Arabidopsis thaliana UKL4, Uridine kinase-like protein 4 [O65583]

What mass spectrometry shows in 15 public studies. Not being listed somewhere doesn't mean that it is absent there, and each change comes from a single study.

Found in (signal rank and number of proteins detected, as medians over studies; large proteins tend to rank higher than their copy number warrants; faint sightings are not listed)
root	no. 3200 of 7600 (3 studies, 3000 to 3500)
seedling	no. 2600 of 5200 (8 studies, middle half 2200 to 3400)
shoot	no. 2300 of 3700 (1 study)
whole plant	no. 4200 of 7600 (2 studies, 1900 to 6500)

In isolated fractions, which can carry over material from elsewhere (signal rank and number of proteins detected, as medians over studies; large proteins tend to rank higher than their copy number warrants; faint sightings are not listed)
cultured cells, clathrin-coated vesicles	no. 340 of 3400 (1 study)

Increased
nitrogen starvation vs control with nitrogen, in atg8 nine-gene mutant [Arabidopsis thaliana plants]: 1.7x (n=4)

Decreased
Cvi-0 vs Col-0, imbibed seeds, monosomal fraction [seeds of Arabidopsis thaliana accession Cvi-0 vs seeds of Arabidopsis thaliana accession Col-0]: 2.5x (n=3)